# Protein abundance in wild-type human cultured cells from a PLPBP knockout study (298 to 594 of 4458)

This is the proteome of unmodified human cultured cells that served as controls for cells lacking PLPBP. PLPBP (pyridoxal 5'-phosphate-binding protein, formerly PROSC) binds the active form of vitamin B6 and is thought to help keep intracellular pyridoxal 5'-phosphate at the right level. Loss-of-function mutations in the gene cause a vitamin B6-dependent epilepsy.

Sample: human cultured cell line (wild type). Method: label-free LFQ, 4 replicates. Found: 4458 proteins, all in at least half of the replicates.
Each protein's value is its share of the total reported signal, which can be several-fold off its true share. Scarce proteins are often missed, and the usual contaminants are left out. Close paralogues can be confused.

  RANBP1 (Ran-specific GTPase-activating protein)  0.068%
  RPS18 (Small ribosomal subunit protein uS13)  0.068%
  BTF3 (Transcription factor BTF3)  0.068%
  RPL26/RPL26L1 (Large ribosomal subunit protein uL24)  0.067%
  RPS17 (Small ribosomal subunit protein eS17)  0.067%
  CBS (Cystathionine beta-synthase)  0.067%
  GARS1 (Glycine--tRNA ligase)  0.067%
  RPL10A (Large ribosomal subunit protein uL1)  0.067%
  ILF2 (Interleukin enhancer-binding factor 2)  0.066%
  SSRP1 (FACT complex subunit SSRP1)  0.066%
  PRPS2 (Ribose-phosphate pyrophosphokinase 2)  0.066%
  EIF3E (Eukaryotic translation initiation factor 3 subunit E)  0.066%
  PSMA1 (Proteasome subunit alpha type-1)  0.065%
  COPG1 (Coatomer subunit gamma-1)  0.065%
  HNRNPD (Heterogeneous nuclear ribonucleoprotein D0)  0.065%
  IGF2BP1 (Insulin-like growth factor 2 mRNA-binding protein 1)  0.065%
  RPLP1 (Large ribosomal subunit protein P1)  0.065%
  CYCS (Cytochrome c)  0.065%
  HSD17B4 (Peroxisomal multifunctional enzyme type 2)  0.065%
  VDAC3 (Non-selective voltage-gated ion channel VDAC3)  0.065%
  GLRX3 (Glutaredoxin-3)  0.065%
  MCM4 (DNA replication licensing factor MCM4)  0.064%
  EIF3B (Eukaryotic translation initiation factor 3 subunit B)  0.064%
  STMN1 (Stathmin)  0.064%
  PSMC4 (26S proteasome regulatory subunit 6B)  0.064%
  TPR (Nucleoprotein TPR)  0.064%
  ANP32A (Acidic leucine-rich nuclear phosphoprotein 32 family member A)  0.063%
  SRRM2 (Serine/arginine repetitive matrix protein 2)  0.063%
  ACTR1A (Alpha-centractin)  0.063%
  SMC4 (Structural maintenance of chromosomes protein 4)  0.063%
  VPS35 (Vacuolar protein sorting-associated protein 35)  0.063%
  RRM1 (Ribonucleoside-diphosphate reductase large subunit)  0.063%
  TNPO1 (Transportin-1)  0.063%
  DDX1 (ATP-dependent RNA helicase DDX1)  0.063%
  AP2B1 (AP-2 complex subunit beta)  0.062%
  ABCE1 (ATP-binding cassette sub-family E member 1)  0.062%
  ATP5PB (ATP synthase peripheral stalk subunit b, mitochondrial)  0.062%
  FKBP3 (Peptidyl-prolyl cis-trans isomerase FKBP3)  0.062%
  MAT2A (S-adenosylmethionine synthase isoform type-2)  0.061%
  RPL27 (Large ribosomal subunit protein eL27)  0.061%
  PFAS (Phosphoribosylformylglycinamidine synthase)  0.061%
  RPL9 (Large ribosomal subunit protein uL6)  0.061%
  EIF3I (Eukaryotic translation initiation factor 3 subunit I)  0.061%
  SF3B2 (Splicing factor 3B subunit 2)  0.061%
  HMGB2 (High mobility group protein B2)  0.061%
  UCHL1 (Ubiquitin carboxyl-terminal hydrolase isozyme L1)  0.061%
  PSMD12 (26S proteasome non-ATPase regulatory subunit 12)  0.06%
  RPS25 (Small ribosomal subunit protein eS25)  0.06%
  RPS10/RPS10P5 (Small ribosomal subunit protein eS10)  0.06%
  RCC2 (Protein RCC2)  0.06%
  APRT (Adenine phosphoribosyltransferase)  0.06%
  EIF1 (Eukaryotic translation initiation factor 1)  0.06%
  UBA2 (SUMO-activating enzyme subunit 2)  0.06%
  PDHB (Pyruvate dehydrogenase E1 component subunit beta, mitochondrial)  0.059%
  PSMB1 (Proteasome subunit beta type-1)  0.059%
  MCM3 (DNA replication licensing factor MCM3)  0.059%
  HUWE1 (E3 ubiquitin-protein ligase HUWE1)  0.059%
  ESD (S-formylglutathione hydrolase)  0.059%
  AHSA1 (Activator of 90 kDa heat shock protein ATPase homolog 1)  0.058%
  GLUD1/GLUD2 (Glutamate dehydrogenase 1, mitochondrial)  0.058%
  PSMD6 (26S proteasome non-ATPase regulatory subunit 6)  0.058%
  SNRPD1 (Small nuclear ribonucleoprotein Sm D1)  0.058%
  RAB11B (Ras-related protein Rab-11B)  0.058%
  RANGAP1 (Ran GTPase-activating protein 1)  0.058%
  RPL22 (Large ribosomal subunit protein eL22)  0.058%
  NAA15 (N-alpha-acetyltransferase 15, NatA auxiliary subunit)  0.057%
  DHX15 (ATP-dependent RNA helicase DHX15)  0.057%
  DNAJC8 (DnaJ homolog subfamily C member 8)  0.057%
  DHX9 (ATP-dependent RNA helicase A)  0.057%
  RPS5 (Small ribosomal subunit protein uS7)  0.057%
  TMPO (Lamina-associated polypeptide 2, isoform alpha)  0.057%
  RPL15 (Large ribosomal subunit protein eL15)  0.056%
  ATP2A2 (Sarcoplasmic/endoplasmic reticulum calcium ATPase 2)  0.056%
  SARS1 (Serine--tRNA ligase, cytoplasmic)  0.056%
  DDOST (Dolichyl-diphosphooligosaccharide--protein glycosyltransferase 48 kDa subunit)  0.056%
  HNRNPH1 (Heterogeneous nuclear ribonucleoprotein H)  0.056%
  EIF3D (Eukaryotic translation initiation factor 3 subunit D)  0.056%
  PSME3 (Proteasome activator complex subunit 3)  0.056%
  TMSB10 (Thymosin beta-10)  0.055%
  SEPTIN2 (Septin-2)  0.055%
  UQCRC2 (Cytochrome b-c1 complex subunit 2, mitochondrial)  0.055%
  COX5A (Cytochrome c oxidase subunit 5A, mitochondrial)  0.055%
  PRMT5 (Protein arginine N-methyltransferase 5)  0.055%
  HSPA4L (Heat shock 70 kDa protein 4L)  0.054%
  HDGF (Hepatoma-derived growth factor)  0.054%
  ADSL (Adenylosuccinate lyase)  0.054%
  VAT1 (Synaptic vesicle membrane protein VAT-1 homolog)  0.053%
  PSMA4 (Proteasome subunit alpha type-4)  0.053%
  API5 (Apoptosis inhibitor 5)  0.053%
  MCM6 (DNA replication licensing factor MCM6)  0.053%
  PSMA3 (Proteasome subunit alpha type-3)  0.053%
  KTN1 (Kinectin)  0.053%
  G3BP1 (Ras GTPase-activating protein-binding protein 1)  0.053%
  GTF2I (General transcription factor II-I)  0.052%
  RPL14 (Large ribosomal subunit protein eL14)  0.052%
  HADH (Hydroxyacyl-coenzyme A dehydrogenase, mitochondrial)  0.052%
  ACADM (Medium-chain specific acyl-CoA dehydrogenase, mitochondrial)  0.052%
  PDCD5 (Programmed cell death protein 5)  0.051%
  DDX6 (Probable ATP-dependent RNA helicase DDX6)  0.051%
  MAPRE1 (Microtubule-associated protein RP/EB family member 1)  0.051%
  A0A384MDZ8 (Alpha-aminoadipic semialdehyde dehydrogenase)  0.051%
  CHD4 (Chromodomain-helicase-DNA-binding protein 4)  0.051%
  ATP5F1C (ATP synthase F(1) complex subunit gamma, mitochondrial)  0.051%
  STOML2 (Stomatin-like protein 2, mitochondrial)  0.051%
  KIF5B (Kinesin-1 heavy chain)  0.051%
  RAB7A (Ras-related protein Rab-7a)  0.051%
  U2AF2 (Splicing factor U2AF 65 kDa subunit)  0.051%
  GOT1 (Aspartate aminotransferase, cytoplasmic)  0.05%
  DDX46 (Probable ATP-dependent RNA helicase DDX46)  0.05%
  FEN1 (Flap endonuclease 1)  0.05%
  PGM1 (Phosphoglucomutase-1)  0.05%
  SUB1 (Activated RNA polymerase II transcriptional coactivator p15)  0.05%
  CKAP4 (Cytoskeleton-associated protein 4)  0.049%
  FH (Fumarate hydratase, mitochondrial)  0.049%
  TTLL12 (Tubulin--tyrosine ligase-like protein 12)  0.049%
  ACTN1 (Alpha-actinin-1)  0.049%
  RPS21 (Small ribosomal subunit protein eS21)  0.049%
  RPS15 (Small ribosomal subunit protein uS19)  0.049%
  MAP4 (Microtubule-associated protein 4)  0.049%
  UBE2N (Ubiquitin-conjugating enzyme E2 N)  0.049%
  EIF3M (Eukaryotic translation initiation factor 3 subunit M)  0.048%
  USP9X (Ubiquitin carboxyl-terminal hydrolase 9X)  0.048%
  GDI1 (Rab GDP dissociation inhibitor alpha)  0.048%
  MCM5 (DNA replication licensing factor MCM5)  0.048%
  DLD (Dihydrolipoyl dehydrogenase, mitochondrial)  0.048%
  EIF5B (Eukaryotic translation initiation factor 5B)  0.048%
  BUB3 (Mitotic checkpoint protein BUB3)  0.048%
  CYB5R3 (NADH-cytochrome b5 reductase 3)  0.048%
  SMC1A (Structural maintenance of chromosomes protein 1A)  0.047%
  PSMB3 (Proteasome subunit beta type-3)  0.047%
  SMC2 (Structural maintenance of chromosomes protein 2)  0.047%
  SLC25A10 (Mitochondrial dicarboxylate carrier)  0.047%
  PCMT1 (Protein-L-isoaspartate(D-aspartate) O-methyltransferase)  0.047%
  IARS2 (Isoleucine--tRNA ligase, mitochondrial)  0.047%
  LAP3 (Cytosol aminopeptidase)  0.047%
  RPA1 (Replication protein A 70 kDa DNA-binding subunit)  0.047%
  ECPAS (Proteasome adapter and scaffold protein ECM29)  0.046%
  ALYREF (THO complex subunit 4)  0.046%
  FKBP1A (Peptidyl-prolyl cis-trans isomerase FKBP1A)  0.046%
  GSTO1 (Glutathione S-transferase omega-1)  0.046%
  RPL12 (Large ribosomal subunit protein uL11)  0.046%
  RPL24 (Large ribosomal subunit protein eL24)  0.046%
  DIS3 (Exosome complex exonuclease RRP44)  0.046%
  EIF2S3/EIF2S3B (Eukaryotic translation initiation factor 2 subunit 3)  0.046%
  PSMB2 (Proteasome subunit beta type-2)  0.046%
  PSAP (Prosaposin)  0.046%
  CDC37 (Hsp90 co-chaperone Cdc37)  0.046%
  CTPS1 (CTP synthase 1)  0.046%
  HK1 (Hexokinase-1)  0.046%
  PRDX5 (Peroxiredoxin-5, mitochondrial)  0.046%
  DCTN2 (Dynactin subunit 2)  0.046%
  DDT/DDTL (D-dopachrome decarboxylase)  0.046%
  NCAPD2 (Condensin complex subunit 1)  0.045%
  CLIC1 (Chloride intracellular channel protein 1)  0.045%
  PDLIM1 (PDZ and LIM domain protein 1)  0.045%
  PSMD7 (26S proteasome non-ATPase regulatory subunit 7)  0.045%
  YWHAG (14-3-3 protein gamma)  0.045%
  EIF4H (Eukaryotic translation initiation factor 4H)  0.045%
  ERP29 (Endoplasmic reticulum resident protein 29)  0.045%
  BCAP31 (B-cell receptor-associated protein 31)  0.045%
  CALU (Calumenin)  0.045%
  RPS24 (Small ribosomal subunit protein eS24)  0.045%
  ATP5PO (ATP synthase peripheral stalk subunit OSCP, mitochondrial)  0.045%
  PSMA6 (Proteasome subunit alpha type-6)  0.045%
  UGGT1 (UDP-glucose:glycoprotein glucosyltransferase 1)  0.045%
  PSMA2 (Proteasome subunit alpha type-2)  0.044%
  UPF1 (Regulator of nonsense transcripts 1)  0.044%
  TOMM70 (Mitochondrial import receptor subunit TOM70)  0.044%
  RPL27A (Large ribosomal subunit protein uL15)  0.044%
  PUF60 (Poly(U)-binding-splicing factor PUF60)  0.044%
  TBCA (Tubulin-specific chaperone A)  0.044%
  PSMB4 (Proteasome subunit beta type-4)  0.044%
  BOLA2 (BolA-like protein 2)  0.044%
  DDX3X (ATP-dependent RNA helicase DDX3X)  0.044%
  H2AC20/H2AC18 (Histone H2A type 2-C)  0.043%
  ETF1 (Eukaryotic peptide chain release factor subunit 1)  0.043%
  NACA (Nascent polypeptide-associated complex subunit alpha)  0.043%
  WDR1 (WD repeat-containing protein 1)  0.043%
  SMC3 (Structural maintenance of chromosomes protein 3)  0.043%
  USO1 (General vesicular transport factor p115)  0.043%
  PSMB5 (Proteasome subunit beta type-5)  0.042%
  PNP (Purine nucleoside phosphorylase)  0.042%
  RPS12 (Small ribosomal subunit protein eS12)  0.042%
  NSF (Vesicle-fusing ATPase)  0.042%
  Q9NXW1 (Translationally-controlled tumor protein)  0.042%
  B4DH07 (Presequence protease, mitochondrial)  0.042%
  DCTN1 (Dynactin subunit 1)  0.041%
  TMED10 (Transmembrane emp24 domain-containing protein 10)  0.041%
  DNM1L (Dynamin-1-like protein)  0.041%
  CDV3 (Protein CDV3 homolog)  0.041%
  ATP5PD (ATP synthase peripheral stalk subunit d, mitochondrial)  0.041%
  COPS4 (COP9 signalosome complex subunit 4)  0.041%
  HAT1 (Histone acetyltransferase type B catalytic subunit)  0.041%
  RCC1 (Regulator of chromosome condensation)  0.041%
  LMAN1 (Protein ERGIC-53)  0.041%
  PYCR2 (Pyrroline-5-carboxylate reductase 2)  0.041%
  HADHB (Trifunctional enzyme subunit beta, mitochondrial)  0.041%
  IDH3A (Isocitrate dehydrogenase [NAD] subunit alpha, mitochondrial)  0.04%
  CSNK2A1 (Casein kinase II subunit alpha)  0.04%
  H1-4 (Histone H1.4)  0.04%
  PSMC6 (26S proteasome regulatory subunit 10B)  0.04%
  RCN1 (Reticulocalbin-1)  0.04%
  GSPT1 (Eukaryotic peptide chain release factor GTP-binding subunit ERF3A)  0.04%
  PRPF19 (Pre-mRNA-processing factor 19)  0.04%
  SLC25A6 (ADP/ATP translocase 3)  0.04%
  PSMC2 (26S proteasome regulatory subunit 7)  0.04%
  HMGB3 (High mobility group protein B3)  0.04%
  RPL23 (Large ribosomal subunit protein uL14)  0.04%
  IDH3B (Isocitrate dehydrogenase [NAD] subunit beta, mitochondrial)  0.04%
  RTRAF (RNA transcription, translation and transport factor protein)  0.04%
  SAE1 (SUMO-activating enzyme subunit 1)  0.039%
  A8K6Q8 (Transferrin receptor protein 1)  0.039%
  SLC25A13 (Electrogenic aspartate/glutamate antiporter SLC25A13, mitochondrial)  0.039%
  GRPEL1 (GrpE protein homolog 1, mitochondrial)  0.039%
  WARS1 (Tryptophan--tRNA ligase, cytoplasmic)  0.039%
  YBX1 (Y-box-binding protein 1)  0.039%
  SLC25A11 (Mitochondrial 2-oxoglutarate/malate carrier protein)  0.039%
  SERBP1 (SERPINE1 mRNA-binding protein 1)  0.039%
  USP5 (Ubiquitin carboxyl-terminal hydrolase 5)  0.039%
  DPYSL2 (Dihydropyrimidinase-related protein 2)  0.038%
  ACOT7 (Cytosolic acyl coenzyme A thioester hydrolase)  0.038%
  EIF4G2 (Eukaryotic translation initiation factor 4 gamma 2)  0.038%
  PFKP (ATP-dependent 6-phosphofructokinase, platelet type)  0.038%
  RPA2 (Replication protein A 32 kDa subunit)  0.038%
  SNRPD3 (Small nuclear ribonucleoprotein Sm D3)  0.038%
  ATAD3A (ATPase family AAA domain-containing protein 3A)  0.038%
  NAMPT (Nicotinamide phosphoribosyltransferase)  0.037%
  RAB6A (small monomeric GTPase)  0.037%
  APEX1 (DNA repair nuclease/redox regulator APEX1)  0.037%
  SEC22B (Vesicle-trafficking protein SEC22b)  0.037%
  NNT (NAD(P) transhydrogenase, mitochondrial)  0.037%
  UBQLN1 (Ubiquilin-1)  0.037%
  RNPEP (Aminopeptidase B)  0.037%
  NARS1 (Asparagine--tRNA ligase, cytoplasmic)  0.037%
  IDE (Insulin-degrading enzyme)  0.037%
  PPP1CB (Serine/threonine-protein phosphatase PP1-beta catalytic subunit)  0.037%
  RPS26/RPS26P11 (Small ribosomal subunit protein eS26)  0.037%
  DNM2 (Dynamin-2)  0.037%
  PSMB6 (Proteasome subunit beta type-6)  0.037%
  KCTD12 (BTB/POZ domain-containing protein KCTD12)  0.037%
  KHDRBS1 (KH domain-containing, RNA-binding, signal transduction-associated protein 1)  0.037%
  NUDT5 (ADP-sugar pyrophosphatase)  0.037%
  UQCRC1 (Cytochrome b-c1 complex subunit 1, mitochondrial)  0.036%
  COX2 (Cytochrome c oxidase subunit 2)  0.036%
  MTHFD2 (Bifunctional methylenetetrahydrofolate dehydrogenase/cyclohydrolase, mitochondrial)  0.036%
  ETFB (Electron transfer flavoprotein subunit beta)  0.036%
  PRPSAP2 (Phosphoribosyl pyrophosphate synthase-associated protein 2)  0.036%
  SF3A1 (Splicing factor 3A subunit 1)  0.036%
  CSDE1 (Cold shock domain-containing protein E1)  0.036%
  PSMD14 (26S proteasome non-ATPase regulatory subunit 14)  0.036%
  EIF2S1 (Eukaryotic translation initiation factor 2 subunit 1)  0.036%
  TXNDC5 (Thioredoxin domain-containing protein 5)  0.036%
  PSMC1 (26S proteasome regulatory subunit 4)  0.036%
  RBM39 (RNA-binding protein 39)  0.036%
  ARCN1 (Coatomer subunit delta)  0.036%
  CLIC4 (Chloride intracellular channel protein 4)  0.036%
  RPS11 (Small ribosomal subunit protein uS17)  0.036%
  HNRNPC (Heterogeneous nuclear ribonucleoprotein C)  0.036%
  HDAC2 (Histone deacetylase 2)  0.036%
  XPO5 (Exportin-5)  0.036%
  LETM1 (Mitochondrial proton/calcium exchanger protein)  0.035%
  NANS (N-acetylneuraminate-9-phosphate synthase)  0.035%
  MAP1B (Microtubule-associated protein 1B)  0.035%
  CPOX (Oxygen-dependent coproporphyrinogen-III oxidase, mitochondrial)  0.035%
  EMC1 (ER membrane protein complex subunit 1)  0.035%
  TUBB2A (Tubulin beta-2A chain)  0.035%
  RPL32 (Large ribosomal subunit protein eL32)  0.035%
  COPE (Coatomer subunit epsilon)  0.035%
  SDHA (Succinate dehydrogenase [ubiquinone] flavoprotein subunit, mitochondrial)  0.035%
  BZW1 (eIF5-mimic protein 2)  0.035%
  SEPTIN11 (Septin-11)  0.035%
  RAB14 (Ras-related protein Rab-14)  0.035%
  RPL30 (Large ribosomal subunit protein eL30)  0.035%
  EIF3F (Eukaryotic translation initiation factor 3 subunit F)  0.034%
  PYCR1 (Pyrroline-5-carboxylate reductase 1, mitochondrial)  0.034%
  CAPZA1 (F-actin-capping protein subunit alpha-1)  0.034%
  UBE2V2 (Ubiquitin-conjugating enzyme E2 variant 2)  0.034%
  ELAC2 (Zinc phosphodiesterase ELAC protein 2)  0.034%
  ACTR2 (Actin-related protein 2)  0.034%
  SNX2 (Sorting nexin-2)  0.034%
  MSN (Moesin)  0.034%
  CHORDC1 (Cysteine and histidine-rich domain-containing protein 1)  0.034%
  NUDT21 (Cleavage and polyadenylation specificity factor subunit 5)  0.034%
  PPM1G (Protein phosphatase 1G)  0.034%
  HARS1 (Histidine--tRNA ligase, cytoplasmic)  0.034%
  DDX17 (Probable ATP-dependent RNA helicase DDX17)  0.034%
  DKFZp686A1765 (Tumor protein D52-like 2, isoform CRA_f)  0.033%
  VARS1 (Valine--tRNA ligase)  0.033%
  SCP2 (Sterol carrier protein 2)  0.033%
  NDUFS1 (NADH-ubiquinone oxidoreductase 75 kDa subunit, mitochondrial)  0.033%
  YWHAH (14-3-3 protein eta)  0.033%
  HCFC1 (Host cell factor 1)  0.033%
  SPAG9 (C-Jun-amino-terminal kinase-interacting protein 4)  0.033%
  CNN3 (Calponin-3)  0.033%
  ACAT2 (Acetyl-CoA acetyltransferase, cytosolic)  0.033%
  FARSA (Phenylalanine--tRNA ligase alpha subunit)  0.033%
  NAP1L4 (Nucleosome assembly protein 1-like 4)  0.033%